**rplX, Large ribosomal subunit protein uL24, Cupriavidus metallidurans [Q1LI48]**

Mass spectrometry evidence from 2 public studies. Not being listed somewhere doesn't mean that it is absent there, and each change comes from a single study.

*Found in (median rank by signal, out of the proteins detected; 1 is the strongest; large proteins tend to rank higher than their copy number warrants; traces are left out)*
  cultured cells: #480 of 1900 (2 studies, 370 to 590)

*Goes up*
  Cupriavidus metallidurans CH34 cells in mineral water | copper ions (3 days) vs untreated | 2.7x (n=3)
  Cupriavidus metallidurans CH34 cells in mineral water | copper ions (4 days) vs untreated | 2.4x (n=3)